== PCB 153 ==

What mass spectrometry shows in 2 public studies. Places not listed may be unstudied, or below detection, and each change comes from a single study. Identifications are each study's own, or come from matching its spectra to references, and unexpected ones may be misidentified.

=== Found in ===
* visceral adipose tissue (Homo sapiens) | 1 study
* subcutaneous adipose tissue (Homo sapiens) | 1 study
* blood serum (Homo sapiens) | 1 study

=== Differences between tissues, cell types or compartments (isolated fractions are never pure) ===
* Homo sapiens | liver vs visceral adipose tissue | 2.3-fold lower (n=11)